## Arabidopsis thaliana BETAB-AD, Beta-adaptin-like protein B

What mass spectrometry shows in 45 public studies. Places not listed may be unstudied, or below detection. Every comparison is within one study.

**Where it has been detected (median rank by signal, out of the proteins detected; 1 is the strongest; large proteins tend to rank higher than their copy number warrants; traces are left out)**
- mature pollen; #620 of 3700 (1 study)
- root; #960 of 6600 (5 studies, 720 to 1300)
- leaf epidermis (Arabidopsis thaliana with Fusarium graminearum); #1100 of 3600 (1 study)
- seedling; #1400 of 4300 (15 studies, middle half 810 to 2100)
- shoot; #1700 of 5200 (4 studies, 920 to 1900)
- seed; #2100 of 7800 (1 study)
- rosette; #1800 of 3800 (3 studies, 940 to 2100)
- cell suspension culture; #2100 of 4800 (1 study)
- leaf; #1700 of 2900 (4 studies, 1200 to 2600)
- whole plant; #2100 of 4300 (3 studies, 1300 to 2800)
- seedling (Arabidopsis thaliana with Actinacidiphila bryophytorum); #1600 of 2400 (1 study)
- leaf epidermis; #2500 of 3700 (1 study)

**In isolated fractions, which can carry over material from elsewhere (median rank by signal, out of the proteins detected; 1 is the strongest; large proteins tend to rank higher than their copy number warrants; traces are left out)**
- cultured cells, clathrin-coated vesicles; #5 of 3400 (1 study)
- chloroplasts; #340 of 3700 (1 study)
- inflorescence, nuclei-enriched extract; #630 of 3200 (1 study)
- cell suspension culture, soluble fraction; #940 of 6000 (1 study)
- root, plasma membrane; #990 of 4800 (1 study)
- seed, monosomes; #1500 of 5900 (1 study)
- seed, polysomes; #1600 of 6400 (1 study)

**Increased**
- iron deficiency vs control [rosette leaves of hydroponically grown Arabidopsis thaliana Col-0 plants]: 1.7-fold (n=4)
- pNHP1 line vs wild type [leaves of 28-day-old Arabidopsis thaliana plants]: 1.9-fold (n=3)
- pNHP2 line vs wild type [leaves of 28-day-old Arabidopsis thaliana plants]: 2-fold (n=3)

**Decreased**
- phosphite vs phosphate-starved [Arabidopsis thaliana suspension cell cultures]: 1.6-fold (n=4)
- 72 h white light vs 0 h (etiolated) [whole seedlings of Arabidopsis thaliana Col-0 grown 3 days in the dark]: 1.8-fold (n=3)
- carbon starvation vs control with carbon [Arabidopsis thaliana Col-0 plants]: 2.8-fold (n=4)
- carbon starvation vs control with carbon, in atg5 knockout [Arabidopsis thaliana plants]: 2.2-fold (n=4)
- carbon starvation vs control with carbon, in atg7 knockout [Arabidopsis thaliana plants]: 3-fold (n=4)
- carbon starvation vs control with carbon, in atg8 nine-gene mutant [Arabidopsis thaliana plants]: 3.1-fold (n=4)

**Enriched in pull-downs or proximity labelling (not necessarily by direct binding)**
- FLAG-tagged wild-type HSP70-1 pull-down vs untagged control [anti-FLAG pull-downs from roots of Arabidopsis thaliana fei1fei2 seedlings]: 2.4-fold (n=6)
- TML-GFP pull-down vs Col-0 control pull-down [anti-GFP pull-downs from 5-day-old Arabidopsis thaliana seedlings]: 6-fold (n=3)
- TML-AP-2μ-linker-GFP pull-down vs Col-0 control pull-down [anti-GFP pull-downs from 5-day-old Arabidopsis thaliana seedlings]: 3.1-fold (n=3)
- AtMC3-GFP pull-down vs wild-type (no GFP) pull-down, both after water withdrawal for 5 days [anti-GFP pull-downs from 3-week-old Arabidopsis thaliana plants]: 6.7-fold (n=4)

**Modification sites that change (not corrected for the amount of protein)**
- K29 ubiquitination (K-ε-GG) (Q9SUS3): dexamethasone (10 µM, 6 h, VND7 induction) vs mock, in VND7-VP16-GR line [10-day-old Arabidopsis thaliana seedlings]: quantified only in VND7 mock (n=4)